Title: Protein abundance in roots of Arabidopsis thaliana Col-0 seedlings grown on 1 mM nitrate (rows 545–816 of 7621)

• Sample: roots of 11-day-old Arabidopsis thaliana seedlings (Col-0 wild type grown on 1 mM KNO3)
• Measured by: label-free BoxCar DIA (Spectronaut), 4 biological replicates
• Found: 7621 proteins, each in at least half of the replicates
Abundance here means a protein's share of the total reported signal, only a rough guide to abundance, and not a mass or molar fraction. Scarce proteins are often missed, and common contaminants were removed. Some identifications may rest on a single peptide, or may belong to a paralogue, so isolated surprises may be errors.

P-loop containing nucleoside triphosphate hydrolases superfamily protein (At2g34560): 380 ppm; 3-isopropylmalate dehydrogenase 1, chloroplastic (IMDH1): 380 ppm; Jacalin-related lectin 46 (JAL46): 380 ppm; Caffeoylshikimate esterase (CSE): 380 ppm; Heat shock protein 90-6, mitochondrial (HSP90-6): 380 ppm; Mechanosensitive ion channel protein 9 (MSL9): 380 ppm; Regulator of chromosome condensation (RCC1) family protein (At3g55580): 380 ppm; Eukaryotic translation initiation factor 3 subunit B (TIF3B1): 380 ppm; Large ribosomal subunit protein uL1z (RPL10AA): 380 ppm; Protein CELLULOSE SYNTHASE INTERACTIVE 1 (CSI1): 380 ppm; Glycerophosphodiester phosphodiesterase GDPDL4 (GDPDL4): 380 ppm; Tubulin beta-5 chain (TUBB5): 380 ppm; Dicarboxylate transporter 2.1, chloroplastic (DIT2-1): 380 ppm; alpha/beta-Hydrolases superfamily protein (At2g39420): 370 ppm; Coatomer subunit delta (At5g05010): 370 ppm.
Chaperonin CPN60-like 2, mitochondrial (At3g13860): 370 ppm; Small ribosomal subunit protein uS10m (RPS10): 370 ppm; Uridine 5'-monophosphate synthase (PYRE-F): 370 ppm; Glutamate--cysteine ligase, chloroplastic (GSH1): 370 ppm; Profilin-1 (PRF1): 370 ppm; Patatin-like protein 1 (PLP1): 370 ppm; Berberine bridge enzyme-like 4 (FOX2): 370 ppm; ARM repeat superfamily protein (AT5G19820): 370 ppm; Aldehyde dehydrogenase family 3 member H1 (ALDH3H1): 370 ppm; Cytochrome b-c1 complex subunit 7-1, mitochondrial (QCR7-1): 370 ppm; Probable elongation factor 1-gamma 2 (At1g57720): 370 ppm; Protein disulfide isomerase-like 1-2 (PDIL1-2): 370 ppm; Arginine--tRNA ligase, cytoplasmic (At1g66530): 370 ppm; Small ribosomal subunit protein uS3y (RPS3B): 370 ppm; Heat shock 70 kDa protein 3 (HSP70-3): 370 ppm.
Small COPII coat GTPase SAR1A (SAR1A): 370 ppm; Eukaryotic aspartyl protease family protein (AT1G03220): 370 ppm; SOUL heme-binding family protein (AT2G37970): 370 ppm; 12-oxophytodienoate reductase 1 (OPR1): 370 ppm; Argininosuccinate synthase, chloroplastic (At4g24830): 360 ppm; Serine/threonine-protein phosphatase 2A 65 kDa regulatory subunit A gamma isoform (PP2AA3): 360 ppm; Nascent polypeptide-associated complex subunit alpha-like protein 1 (At3g12390): 360 ppm; NADH dehydrogenase [ubiquinone] 1 alpha subcomplex subunit 9, mitochondrial (At2g20360): 360 ppm; Probable inactive receptor kinase At2g26730 (At2g26730): 360 ppm; NADH-Ubiquinone/plastoquinone (complex I) protein (At2g07689): 360 ppm; Leucine aminopeptidase 1 (LAP1): 360 ppm; Protein BTR1 (BTR1): 360 ppm; Potassium channel AKT6 (AKT6): 360 ppm; Glucose-6-phosphate 1-dehydrogenase 5, cytoplasmic (G6PD5): 360 ppm; Aldolase-type TIM barrel family protein (AT5G13420): 360 ppm.
Proline--tRNA ligase, cytoplasmic (At3g62120): 360 ppm; Small ribosomal subunit protein uS3x (RPS3C): 360 ppm; Elongation factor Tu, mitochondrial (TUFA): 360 ppm; Sugar transport protein 1 (STP1): 360 ppm; Branched-chain-amino-acid aminotransferase 3, chloroplastic (BCAT3): 360 ppm; Cytochrome P450 71B19 (CYP71B19): 360 ppm; Glutamine synthetase cytosolic isozyme 1-2 (GLN1-2): 360 ppm; Dynamin-related protein 3B (DRP3B): 350 ppm; MD-2-related lipid recognition domain-containing protein (At1g45015): 350 ppm; Katanin p60 ATPase-containing subunit A1 (AAA1): 350 ppm; Selenoprotein%2C Rdx type (At5g58640): 350 ppm; Protein ROOT HAIR DEFECTIVE 3 (RHD3): 350 ppm; chaperone binding / ATPase activator (At5g58110): 350 ppm; Cysteine proteinase RD21A (RD21A): 350 ppm; Peptidase M20/M25/M40 family protein (At4g38220): 350 ppm.
Dehydrin COR47 (COR47): 350 ppm; Cytochrome P450 71B9 (CYP71B9): 350 ppm; ABC transporter G family member 34 (ABCG34): 350 ppm; Puromycin-sensitive aminopeptidase (MPA1): 350 ppm; ABC transporter C family member 4 (ABCC4): 350 ppm; Ras-related protein RABG3e (RABG3E): 350 ppm; Lactoylglutathione lyase (At1g08110): 350 ppm; Nuclear transport factor 2 (NTF2) family protein (At5g04830): 350 ppm; AP-2 complex subunit alpha-1 (ALPHA-ADR): 350 ppm; Berberine bridge enzyme-like 19 (At4g20830): 350 ppm; Glutathione S-transferase U22 (GSTU22): 350 ppm; Cytochrome P450 83B1 (CYP83B1): 350 ppm; Organellar oligopeptidase A, chloroplastic/mitochondrial (OOP): 350 ppm; Protein transport protein SEC24 A (SEC24A): 350 ppm; Cytochrome P450 81F4 (CYP81F4): 350 ppm.
Plastidial pyruvate kinase 1, chloroplastic (PKP1): 350 ppm; Cytochrome b561 and DOMON domain-containing protein At3g07570 (At3g07570): 350 ppm; Glutathione S-transferase DHAR1, mitochondrial (DHAR1): 340 ppm; Large ribosomal subunit protein eL24z (RPL24A): 340 ppm; tubulin alpha-3 (AT5G19770): 340 ppm; CASP-like protein 1B1 (At5g44550): 340 ppm; Phosphorylase superfamily protein (At4g28940): 340 ppm; 14-3-3-like protein GF14 chi (GRF1): 340 ppm; Cyclase-associated protein 1 (CAP1): 340 ppm; Calcium-transporting ATPase 1, endoplasmic reticulum-type (ECA1): 340 ppm; Nudix hydrolase 3 (NUDT3): 340 ppm; Patellin-4 (PATL4): 340 ppm; Large ribosomal subunit protein uL10y (RPP0B): 340 ppm; Universal stress protein PHOS32 (PHOS32): 340 ppm; TRAF-like family protein (At5g26280): 340 ppm.
Hyperosmolality-gated Ca2+ permeable channel 3.1 (OSCA3.1): 340 ppm; Probable protein phosphatase 2C 20 (PPC3-1.2): 340 ppm; 3-isopropylmalate dehydratase small subunit 1 (SSU1): 340 ppm; TIM-barrel signal transduction protein (At5g66420): 340 ppm; Aminopeptidase M1 (APM1): 340 ppm; 26S proteasome regulatory subunit 4 homolog B (RPT2B): 340 ppm; Small ribosomal subunit protein eS24z (RPS24A): 340 ppm; Protein transport protein SEC23 F (SEC23F): 340 ppm; Alpha-aminoadipic semialdehyde synthase (LKR/SDH): 340 ppm; Peroxidase 69 (PER69): 340 ppm; DNA binding protein (At3g52170): 340 ppm, seen in 3 of 4; Transcription factor GTE3, chloroplastic (GTE3): 340 ppm; Protein transport protein SEC31 homolog B (SEC31B): 340 ppm; Bifunctional protein FolD 2 (FOLD2): 330 ppm; 26S proteasome non-ATPase regulatory subunit 1 homolog B (RPN2B): 330 ppm.
Non-classical arabinogalactan protein 31 (AGP31): 330 ppm; Aldehyde dehydrogenase family 2 member B7, mitochondrial (ALDH2B7): 330 ppm; Protein STRICTOSIDINE SYNTHASE-LIKE 8 (SSL8): 330 ppm; Beta carbonic anhydrase 4 (BCA4): 330 ppm; Vesicle-associated membrane protein 722 (VAMP722): 330 ppm; Putative MO25-like protein At5g47540 (At5g47540): 330 ppm; Jacalin-related lectin 41 (JAL41): 330 ppm; Glucose-6-phosphate 1-dehydrogenase 3, chloroplastic (G6PD3): 330 ppm; Protein transport protein SEC13 homolog B (SEC13B): 330 ppm; Peroxidase 45 (PER45): 330 ppm; Probable ATP synthase 24 kDa subunit, mitochondrial (At2g21870): 330 ppm; Polyketide cyclase/dehydrase and lipid transport superfamily protein (At4g23670): 330 ppm; LL-diaminopimelate aminotransferase, chloroplastic (DAP): 330 ppm; Glycine-rich RNA-binding protein 2, mitochondrial (RBG2): 330 ppm; Golgin candidate 3 (GC3): 330 ppm, seen in 3 of 4.
Alba DNA/RNA-binding protein (At1g76010): 330 ppm; Polyadenylate-binding protein 4 (PAB4): 330 ppm; Pyruvate dehydrogenase E1 component subunit alpha-2, mitochondrial (IAR4): 330 ppm; Carbamoyl phosphate synthase arginine-specific large chain, chloroplastic (CARB): 330 ppm; Putative calcium-transporting ATPase 11, plasma membrane-type (ACA11): 330 ppm; ABC transporter F family member 1 (ABCF1): 330 ppm; Uncharacterized protein (At3g28155): 330 ppm; Pre-mRNA-processing-splicing factor 8A (PRP8A): 330 ppm; UDP-glycosyltransferase 76B1 (UGT76B1): 320 ppm; Small ribosomal subunit protein uS17z (RPS11A): 320 ppm; Protein HEAT INTOLERANT 4 (HIT4): 320 ppm; Protein TOPLESS (TPL): 320 ppm; Lon protease homolog 2, peroxisomal (LON2): 320 ppm; Nitrilase 2 (NIT2): 320 ppm; ATPase 1, plasma membrane-type (AHA1): 320 ppm.
Glutathione S-transferase family protein (AT5G42150): 320 ppm; Farnesyl pyrophosphate synthase 1, mitochondrial (FPS1): 320 ppm; Probable methyltransferase PMT1 (At3g23300): 320 ppm; MD-2-related lipid-recognition protein 3 (ML3): 320 ppm; Fatty acid amide hydrolase (FAAH): 320 ppm; Coatomer subunit alpha-2 (At2g21390): 320 ppm; Ubiquinol oxidase 1a, mitochondrial (AOX1A): 320 ppm; Pre-mRNA-processing factor 39-1 (PRP39-1): 320 ppm; Arogenate dehydratase 5, chloroplastic (ADT5): 320 ppm; Uncharacterized protein (At2g07667): 320 ppm; Cinnamoyl-CoA reductase 1 (CCR1): 320 ppm; DCD (Development and Cell Death) domain protein (At5g61910): 320 ppm; Probable pectinesterase/pectinesterase inhibitor 17 (PME17): 310 ppm; Patched family protein (AT4G38350): 310 ppm; S-adenosyl-L-methionine-dependent methyltransferases superfamily protein (At4g22530): 310 ppm.
Protein SUPPRESSOR OF K(+) TRANSPORT GROWTH DEFECT 1 (SKD1): 310 ppm; ABC transporter G family member 39 (ABCG39): 310 ppm; Calcium-transporting ATPase 4, endoplasmic reticulum-type (ECA4): 310 ppm; Bifunctional inhibitor/lipid-transfer protein/seed storage 2S albumin superfamily protein (AT5G46890): 310 ppm; Serine/arginine-rich splicing factor RS2Z33 (RS2Z33): 310 ppm; Peroxidase 22 (PER22): 310 ppm; Probable alpha-mannosidase At5g13980 (At5g13980): 310 ppm; Pyruvate dehydrogenase E1 component subunit alpha-3, chloroplastic (PDH-E1 ALPHA): 310 ppm; Phospholipase D delta (PLDDELTA): 310 ppm; Protein disulfide isomerase-like 1-6 (PDIL1-6): 310 ppm; Uridine/cytidine kinase UKL1, chloroplastic (UKL2): 310 ppm; Hydroxymethylglutaryl-CoA synthase (HMGS): 310 ppm; Major facilitator superfamily protein (At4g27720): 310 ppm; UDP-D-apiose/UDP-D-xylose synthase 2 (AXS2): 310 ppm; Glycine-rich RNA-binding protein 7 (RBG7): 310 ppm.
UDP-glucuronic acid decarboxylase 3 (UXS3): 310 ppm; Phosphoserine aminotransferase 1, chloroplastic (PSAT1): 310 ppm; Subtilisin-like protease SBT1.8 (SBT1.8): 310 ppm; Actin-7 (ACT7): 310 ppm; BAHD acyltransferase At5g47980 (BAHD1): 310 ppm; Protein NRT1/ PTR FAMILY 5.15 (NPF5.15): 310 ppm; NADH-ubiquinone oxidoreductase chain 6 (ND6): 310 ppm; Small ribosomal subunit protein eS7y (RPS7B): 310 ppm; GroES-like zinc-binding alcohol dehydrogenase family protein (At3g56460): 310 ppm; Succinate--CoA ligase [ADP-forming] subunit alpha-2, mitochondrial (At5g23250): 310 ppm; Large ribosomal subunit protein eL27x (RPL27C): 310 ppm; Apoptosis inhibitory protein 5 (API5) (At2g34040): 310 ppm; Synaptotagmin-5 (SYT5): 310 ppm; Eukaryotic aspartyl protease family protein (At3g54400): 310 ppm; Protein EXPORTIN 1A (XPO1): 300 ppm.
Protein PHLOEM PROTEIN 2-LIKE A8 (PP2A8): 300 ppm; Short-chain dehydrogenase/reductase SDRA (SDRA): 300 ppm; Imidazole glycerol phosphate synthase hisHF, chloroplastic (HISN4): 300 ppm; Calcium-dependent protein kinase 6 (CPK6): 300 ppm; DEAD/DEAH box RNA helicase family protein (AT5G11170): 300 ppm; Protein SIEVE ELEMENT OCCLUSION A (SEOA): 300 ppm; Malate dehydrogenase 1, peroxisomal (PMDH1): 300 ppm; Mitochondrial carnitine/acylcarnitine carrier-like protein (BOU): 300 ppm; Monodehydroascorbate reductase 2 (MDAR2): 300 ppm; Beta-adaptin-like protein B (BETAB-AD): 300 ppm; Phospholipase D alpha 1 (PLDALPHA1): 300 ppm; Villin-4 (VLN4): 300 ppm; AP-1 complex subunit gamma-1 (GAMMA-ADR): 300 ppm; Beta-ketoacyl-[acyl-carrier-protein] synthase III, chloroplastic (At1g62640): 300 ppm; Dolichyl-diphosphooligosaccharide--protein glycosyltransferase subunit STT3A (STT3A): 300 ppm.
Stearoyl-[acyl-carrier-protein] 9-desaturase 1, chloroplastic (S-ACP-DES1): 300 ppm; Large ribosomal subunit protein eL15z (RPL15A): 300 ppm; Protein NRT1/ PTR FAMILY 8.3 (NPF8.3): 300 ppm; Pyruvate dehydrogenase E1 component subunit alpha-1, mitochondrial (E1 ALPHA): 300 ppm; Importin subunit alpha-2 (IMPA2): 300 ppm; DEK domain-containing chromatin-associated protein 4 (DEK4): 300 ppm; Putative GDP-L-fucose synthase 2 (GER2): 300 ppm; Small nuclear ribonucleoprotein family protein (At3g11500): 300 ppm; Argininosuccinate lyase, chloroplastic (At5g10920): 300 ppm; Cullin-associated NEDD8-dissociated protein 1 (CAND1): 300 ppm; Beta-fructofuranosidase, insoluble isoenzyme CWINV1 (CWINV1): 300 ppm; Enhancer of mRNA-decapping protein 4 (VCS): 300 ppm; Dynamin-2A (DRP2A): 290 ppm; Haloacid dehalogenase-like hydrolase (HAD) superfamily protein (At2g04930): 290 ppm, seen in 3 of 4; O-Glycosyl hydrolases family 17 protein (At3g04010): 290 ppm.
Oligouridylate-binding protein 1C (UBP1C): 290 ppm; Dolichyl-diphosphooligosaccharide--protein glycosyltransferase subunit 1B (OST1B): 290 ppm; Peroxisomal fatty acid beta-oxidation multifunctional protein AIM1 (AIM1): 290 ppm; Putative clathrin assembly protein At2g01600 (At2g01600): 290 ppm; Methylthioribose kinase (MTK): 290 ppm; Mitochondrial outer membrane protein porin 3 (VDAC3): 290 ppm; B-cell receptor-associated 31-like protein (At5g42570): 290 ppm; 24-methylenesterol C-methyltransferase 3 (SMT3): 290 ppm; Sucrose-phosphate synthase 1 (SPS1): 290 ppm; Alpha-L-fucosidase 2 (FUC95A): 280 ppm; Putative E3 ubiquitin-protein ligase RING1a (RING1A): 280 ppm; Acetyl-coenzyme A synthetase, chloroplastic/glyoxysomal (ACS): 280 ppm; Vesicle-fusing ATPase (NSF): 280 ppm; Probable methyltransferase PMT2 (At1g26850): 280 ppm; SNF1-related protein kinase regulatory subunit gamma-1 (KING1): 280 ppm.
Bidirectional sugar transporter SWEET16 (SWEET16): 280 ppm; 4-hydroxy-tetrahydrodipicolinate synthase 1, chloroplastic (DHDPS1): 280 ppm; HAD superfamily%2C subfamily IIIB acid phosphatase (AT4G29260): 280 ppm; 1-aminocyclopropane-1-carboxylate oxidase 3 (At1g12010): 280 ppm; coiled-coil protein (At2g27900): 280 ppm; Serine/threonine-protein kinase BSK7 (BSK7): 280 ppm; Phosphoinositide phospholipase C 2 (PLC2): 280 ppm; 26S proteasome non-ATPase regulatory subunit 4 homolog (RPN10): 280 ppm; NADH-ubiquinone oxidoreductase (AT4G16450): 280 ppm; Soluble inorganic pyrophosphatase 1 (PPA1): 280 ppm; NOP56-like pre RNA processing ribonucleoprotein (At1g56110): 280 ppm; Large ribosomal subunit protein mL102 (rPPR5) (At2g37230): 280 ppm; V-type proton ATPase subunit a2 (VHA-a2): 280 ppm; DNAJ heat shock N-terminal domain-containing protein (At4g39150): 280 ppm; 10 kDa chaperonin, mitochondrial (CPN10): 280 ppm.
UDP-glucose:glycoprotein glucosyltransferase (UGGT): 270 ppm; Reactive Intermediate Deaminase A, chloroplastic (RIDA): 270 ppm; T-complex protein 1 subunit epsilon (CCT5): 270 ppm; Actin-depolymerizing factor 3 (ADF3): 270 ppm; Subtilisin-like protease SBT1.4 (SBT1.4): 270 ppm; PLC-like phosphodiesterases superfamily protein (At4g36945): 270 ppm; V-type proton ATPase subunit d1 (VHA-d1): 270 ppm; Sucrose synthase 1 (SUS1): 270 ppm; 3-isopropylmalate dehydratase large subunit, chloroplastic (IIL1): 270 ppm; Small ribosomal subunit protein eS25y (RPS25B): 270 ppm; Vesicle-associated membrane protein 721 (VAMP721): 270 ppm; Protein disulfide isomerase-like 1-3 (PDIL1-3): 270 ppm; Large ribosomal subunit protein eL37y (RPL37B): 270 ppm; Aquaporin PIP1-3 (PIP1-3): 270 ppm; Syntaxin-132 (SYP132): 270 ppm.
Probable nucleoredoxin 1 (At1g60420): 270 ppm; 20 kDa chaperonin, chloroplastic (CPN20): 270 ppm; Aspartyl protease family protein 2 (APF2): 270 ppm; Serine/threonine-protein phosphatase PP2A-3 catalytic subunit (PP2A3): 270 ppm; SNF2 domain-containing protein / helicase domain-containing protein / HNH endonuclease domain-containing protein (AT5G07810): 270 ppm; Long chain acyl-CoA synthetase 6, peroxisomal (LACS6): 270 ppm; Large ribosomal subunit protein eL14z (RPL14A): 270 ppm; 5-oxoprolinase 1 (OXP1): 270 ppm; 3-oxo-5-alpha-steroid 4-dehydrogenase (DUF1295) (AT2G46890): 270 ppm; Flavonol 3-O-glucosyltransferase UGT71C1 (UGT71C1): 270 ppm; Large ribosomal subunit protein uL24z (RPL26A): 270 ppm; GRR1-like protein 1 (GRH1): 270 ppm; ATP synthase subunit delta', mitochondrial (At5g47030): 270 ppm; Shikimate O-hydroxycinnamoyltransferase (HST): 270 ppm; Expansin-A4 (EXPA4): 270 ppm.
Glyoxylate/hydroxypyruvate reductase A HPR2 (HPR2): 260 ppm; Phospholipase D gamma 1 (PLDGAMMA1): 260 ppm.